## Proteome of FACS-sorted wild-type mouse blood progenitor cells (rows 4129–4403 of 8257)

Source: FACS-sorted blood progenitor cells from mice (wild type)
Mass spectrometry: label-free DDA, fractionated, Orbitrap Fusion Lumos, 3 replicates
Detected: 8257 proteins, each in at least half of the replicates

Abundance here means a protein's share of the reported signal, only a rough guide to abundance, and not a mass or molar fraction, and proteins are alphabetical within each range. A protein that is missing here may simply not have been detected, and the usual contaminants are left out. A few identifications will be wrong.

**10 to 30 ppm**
Gene	Description
1600014C10Rik	Protein C19orf12 homolog
A430005L14Rik	UPF0688 protein C1orf174 homolog
Abhd10	Palmitoyl-protein thioesterase ABHD10, mitochondrial
Acad11	Acyl-CoA dehydrogenase family member 11
Adap1	ArfGAP with dual PH domains 1
Adcy7	Adenylate cyclase type 7
Aebp2	Zinc finger protein AEBP2
Agfg2	Arf-GAP domain and FG repeat-containing protein 2
Akt2	RAC-beta serine/threonine-protein kinase
Ap1s1	AP-1 complex subunit sigma-1A
Arhgap11a	Rho GTPase-activating protein 11A
Arhgap9	Rho GTPase activating protein 9
Arl14ep	ARL14 effector protein
Arl6ip1	ADP-ribosylation factor-like protein 6-interacting protein 1
Ascc2	Activating signal cointegrator 1 complex subunit 2
Atm	Serine-protein kinase ATM
Atp11c	Phospholipid-transporting ATPase 11C
Atp2b4	Plasma membrane calcium-transporting ATPase 4
Aven	Cell death regulator Aven
Bach1	Transcription regulator protein BACH1
Baz2b	Bromodomain adjacent to zinc finger domain protein 2B
Bcas3	BCAS3 microtubule associated cell migration factor
Bcor	BCL-6 corepressor
Becn1	Beclin-1
Bltp3b	Bridge-like lipid transfer protein family member 3B
Bola3	BolA-like protein 3
Bpnt2	Golgi-resident adenosine 3',5'-bisphosphate 3'-phosphatase
Bud13	BUD13 homolog
Cactin	Splicing factor Cactin
Cacul1	CDK2-associated and cullin domain-containing protein 1
Camk2d	Calcium/calmodulin-dependent protein kinase type II subunit delta
Carhsp1	Calcium-regulated heat stable protein 1
Casp6	Caspase-6
Cc2d1a	Coiled-coil and C2 domain-containing protein 1A
Ccdc51	Mitochondrial potassium channel
Cd63	CD63 antigen
Cd81	CD81 antigen
Cdca3	Cell division cycle-associated protein 3
Cemip2	Cell surface hyaluronidase
Cep85	Centrosomal protein of 85 kDa
Cep97	Centrosomal protein of 97 kDa
Chchd1	Small ribosomal subunit protein mS37
Chp1	Calcineurin B homologous protein 1
Chrac1	Chromatin accessibility complex protein 1
Cirbp	Cold-inducible RNA-binding protein
Ciz1	CDKN1A interacting zinc finger protein 1
Cks1b	Cyclin-dependent kinases regulatory subunit 1
Clec12a	C-type lectin domain family 12 member A
Cltb	Clathrin light chain B
Cnot7	CCR4-NOT transcription complex subunit 7
Commd6	COMM domain-containing protein 6
Commd7	COMM domain-containing protein 7
Cryz	Quinone oxidoreductase
Csrp2	Cysteine and glycine-rich protein 2
Cst3	Cystatin-C
Cuta	Protein CutA
Dab2ip	Disabled homolog 2-interacting protein
Daxx	Death domain-associated protein 6
Dcaf10	DDB1- and CUL4-associated factor 10
Dctn5	Dynactin subunit 5
Dennd10	DENN domain-containing protein 10
Dffb	DNA fragmentation factor subunit beta
Dglucy	D-glutamate cyclase, mitochondrial
Dph1	2-(3-amino-3-carboxypropyl)histidine synthase subunit 1
Dph7	Diphthine methyltransferase
Dpysl5	Dihydropyrimidinase-related protein 5
Drosha	Ribonuclease 3
DSCC1	Sister chromatid cohesion protein DCC1
Dsn1	Kinetochore-associated protein DSN1 homolog
Dsp	Desmoplakin
Dtd1	D-aminoacyl-tRNA deacylase 1
Dtl	Denticleless protein homolog
Edem3	ER degradation-enhancing alpha-mannosidase-like protein 3
Emilin1	EMILIN-1
Emsy	BRCA2-interacting transcriptional repressor EMSY
Epn1	Epsin-1
Ercc4	DNA repair endonuclease XPF
Ergic3	Endoplasmic reticulum-Golgi intermediate compartment protein 3
Espl1	Separin
Exoc6	Exocyst complex component 6
Eya3	Protein phosphatase EYA3
Fadd	FAS-associated death domain protein
Fam91a1	Protein FAM91A1
Fam98c	Family with sequence similarity 98, member C
Fastkd2	FAST kinase domain-containing protein 2, mitochondrial
Fbxo38	F-box only protein 38
Fcer1g	High affinity immunoglobulin epsilon receptor subunit gamma
Fcgr2	Low affinity immunoglobulin gamma Fc region receptor II
Fdx1	Adrenodoxin, mitochondrial
Fgd3	FYVE, RhoGEF and PH domain-containing protein 3
Fsaf1	40S small subunit processome assembly factor 1
Ftsj1	tRNA (cytidine(32)/guanosine(34)-2'-O)-methyltransferase
Fxn	Frataxin, mitochondrial
Gata1	Erythroid transcription factor
Gba1	Lysosomal acid glucosylceramidase
Gemin2	Gem-associated protein 2
Gemin6	Gem-associated protein 6
Gle1	mRNA export factor GLE1
Gmeb1	Glucocorticoid modulatory element-binding protein 1
Gon4l	GON-4-like protein
Gosr1	Golgi SNAP receptor complex member 1
Gpatch1	G patch domain-containing protein 1
Gps2	G protein pathway suppressor 2
Gtf2h1	General transcription factor IIH subunit 1
Hgsnat	Heparan-alpha-glucosaminide N-acetyltransferase
Hjurp	Holliday junction recognition protein
Hs1bp3	HCLS1-binding protein 3
Hsbp1	Heat shock factor-binding protein 1
Hus1	Checkpoint protein HUS1
Ibtk	Inhibitor of Bruton tyrosine kinase
Ift57	Intraflagellar transport protein 57 homolog
Igf1r	Insulin-like growth factor 1 receptor
Ilrun	Protein ILRUN
Ing3	Inhibitor of growth protein 3
Ino80	Chromatin-remodeling ATPase INO80
Irak3	Interleukin-1 receptor-associated kinase 3
Iscu	Iron-sulfur cluster assembly enzyme ISCU
Itm2b	Integral membrane protein 2B
Kansl3	KAT8 regulatory NSL complex subunit 3
Katnb1	Katanin p80 WD40 repeat-containing subunit B1
Kdm2b	Lysine-specific demethylase 2B
Kidins220	Kinase D-interacting substrate of 220 kDa
Kif14	Kinesin-like protein KIF14
Kif21b	Kinesin-like protein KIF21B
Krit1	Krev interaction trapped protein 1
Lbp	Lipopolysaccharide-binding protein
Lcp2	Lymphocyte cytosolic protein 2
Ldlrap1	Low density lipoprotein receptor adapter protein 1
Leng8	Leukocyte receptor cluster member 8 homolog
Lhpp	Phospholysine phosphohistidine inorganic pyrophosphate phosphatase
Lin28b	Protein lin-28 homolog B
Lsm14b	Protein LSM14 homolog B
Ly6e	Lymphocyte antigen 6E
Mapk9	Mitogen-activated protein kinase 9
Mars2	Methionine--tRNA ligase, mitochondrial
Mbd1	Methyl-CpG-binding domain protein 1
Mcrip1	Mapk-regulated corepressor-interacting protein 1
Med20	Mediator of RNA polymerase II transcription subunit 20
Med22	Mediator of RNA polymerase II transcription subunit 22
Med25	Mediator of RNA polymerase II transcription subunit 25
Med27	Mediator of RNA polymerase II transcription subunit 27
Med9	Mediator of RNA polymerase II transcription subunit 9
Men1	Menin
Mettl26	Methyltransferase-like 26
Mgst1	Microsomal glutathione S-transferase 1
Minpp1	Multiple inositol polyphosphate phosphatase 1
Mis18bp1	Mis18-binding protein 1
Mocs1	Molybdenum cofactor biosynthesis protein 1
Mpeg1	Macrophage-expressed gene 1 protein
Mpp7	MAGUK p55 subfamily member 7
Mrgbp	MRG/MORF4L-binding protein
Mrpl57	Large ribosomal subunit protein mL63
Mrps24	Small ribosomal subunit protein uS3m
Mt1	Metallothionein-1
Mthfsl	5-formyltetrahydrofolate cyclo-ligase
Mtnd5	NADH-ubiquinone oxidoreductase chain 5
Myb	Transcriptional activator Myb
Ndufaf7	Protein arginine methyltransferase NDUFAF7, mitochondrial
Nfya	Nuclear transcription factor Y subunit alpha
Nfyb	Nuclear transcription factor Y subunit beta
Nfyc	Nuclear transcription factor Y subunit gamma
Nme7	Nucleoside diphosphate kinase homolog 7
Nrf1	Nrf1 protein
Nsmce1	Non-structural maintenance of chromosomes element 1 homolog
Nsrp1	Nuclear speckle splicing regulatory protein 1
Nudt4	Diphosphoinositol polyphosphate phosphohydrolase 2
Ocrl	Inositol polyphosphate 5-phosphatase OCRL
Oxsm	3-oxoacyl-[acyl-carrier-protein] synthase, mitochondrial
Parp10	Protein mono-ADP-ribosyltransferase PARP10
Pars2	Probable proline--tRNA ligase, mitochondrial
Pde4d	3',5'-cyclic-AMP phosphodiesterase 4D
Pef1	Peflin
Pex1	Peroxisomal ATPase PEX1
Pgm2l1	Glucose 1,6-bisphosphate synthase
Phactr2	Phosphatase and actin regulator
Phka2	Phosphorylase b kinase regulatory subunit alpha, liver isoform
Phrf1	PHD and RING finger domain-containing protein 1
Pikfyve	1-phosphatidylinositol 3-phosphate 5-kinase
Pinx1	PIN2/TERF1-interacting telomerase inhibitor 1
Pisd	Phosphatidylserine decarboxylase proenzyme, mitochondrial
Pklr	Pyruvate kinase PKLR
Pld4	5'-3' exonuclease PLD4
Plekha2	Pleckstrin homology domain-containing family A member 2
Plekho2	Pleckstrin homology domain-containing family O member 2
Pmvk	Phosphomevalonate kinase
Polr1f	DNA-directed RNA polymerase I subunit RPA43
Polr2m	DNA-directed RNA polymerase II subunit GRINL1A
Polr3f	DNA-directed RNA polymerase III subunit RPC6
Pram1	PML-RARA-regulated adapter molecule 1
Prc1	Protein regulator of cytokinesis 1
Prepl	Prolyl endopeptidase-like
Prr12	Proline-rich protein 12
Pyroxd1	Pyridine nucleotide-disulfide oxidoreductase domain-containing protein 1
Q5EBG8	Uncharacterized protein C1orf50 homolog
Q6PIU9	Uncharacterized protein FLJ45252 homolog
Rab5a	Ras-related protein Rab-5A
Rab5b	Ras-related protein Rab-5B
Rad54l2	
Rb1cc1	RB1-inducible coiled-coil protein 1
Rbck1	RanBP-type and C3HC4-type zinc finger-containing protein 1
Rbm12b2	C430048L16Rik protein
Rbm45	RNA-binding protein 45
Rbpms	RNA-binding protein with multiple splicing
Reep4	Receptor expression-enhancing protein 4
Relch	RAB11-binding protein RELCH
Rflnb	Refilin-B
Riok3	Serine/threonine-protein kinase RIO3
Rmnd5a	E3 ubiquitin-protein ligase RMND5A
Rnf25	E3 ubiquitin-protein ligase RNF25
Rp2	Protein XRP2
Sass6	Spindle assembly abnormal protein 6 homolog
Scamp1	Secretory carrier-associated membrane protein 1
Sec24a	SEC24 homolog A, COPII coat complex component
Selenot	Thioredoxin reductase-like selenoprotein T
Sema4d	Semaphorin-4D
Senp7	Sentrin-specific protease 7
Septin8	Septin-8
Serhl	Serine hydrolase-like protein
Setd7	Histone-lysine N-methyltransferase SETD7
Sh3glb2	Endophilin-B2
Slc39a10	Zinc transporter ZIP10
Slc44a2	Choline transporter-like protein 2
Slc4a7	Anion exchange protein
Smpdl3a	Cyclic GMP-AMP phosphodiesterase SMPDL3A
Snrnp27	U4/U6.U5 small nuclear ribonucleoprotein 27 kDa protein
Snupn	Snurportin-1
Spi1	Transcription factor PU.1
Sptb	Spectrin beta chain, erythrocytic
Sptbn4	Spectrin beta chain
Sra1	Steroid receptor RNA activator 1
Steep1	STING ER exit protein
Strip1	Striatin-interacting protein 1
Stx18	Syntaxin-18
Taf2	Transcription initiation factor TFIID subunit 2
Tal1	T-cell acute lymphocytic leukemia protein 1 homolog
Tbc1d17	TBC1 domain family member 17
Tbpl1	TATA box-binding protein-like 1
Tcf12	Transcription factor 12
Thg1l	Probable tRNA(His) guanylyltransferase
Tle5	TLE family member 5
Tma16	Translation machinery-associated protein 16
Tmem14c	Transmembrane protein 14C
Tmem30a	Cell cycle control protein 50A
Tpp1	Tripeptidyl-peptidase 1
Traf2	TNF receptor-associated factor 2
Trmt11	tRNA (guanine(10)-N(2))-methyltransferase TRMT11
Tsc2	Tuberin
Tssc4	U5 small nuclear ribonucleoprotein TSSC4
Ttc33	Tetratricopeptide repeat protein 33
Tti1	TELO2-interacting protein 1 homolog
Ube3c	Ubiquitin-protein ligase E3C
Ubxn6	UBX domain-containing protein 6
Uckl1	Uridine-cytidine kinase-like 1
Ugt1a7	UDP-glucuronosyltransferase 1A7
Uimc1	BRCA1-A complex subunit RAP80
Upf3b	UPF3 regulator of nonsense transcripts homolog B (yeast)
Uprt	Uracil phosphoribosyltransferase homolog
Usp22	Ubiquitin carboxyl-terminal hydrolase 22
Vps52	Vacuolar protein sorting-associated protein 52 homolog
Wbp4	WW domain-binding protein 4
Wdr91	WD repeat-containing protein 91
Zfp825	Zinc finger protein 825
Zfp871	Zinc finger protein 871
Zfp930	Zinc finger protein 930
Zfpm1	Zinc finger protein ZFPM1
Zfyve19	Abscission/NoCut checkpoint regulator
Zgpat	Zinc finger CCCH-type with G patch domain-containing protein
Znf451	E3 SUMO-protein ligase ZNF451
Znf593	Zinc finger protein 593
Znf609	Zinc finger protein 609
Znf629	Zinc finger protein 629
Znf654	Zinc finger protein 654
Znf771	Zinc finger protein 771
Znhit3	Zinc finger HIT domain-containing protein 3
Zyg11b	Protein zyg-11 homolog B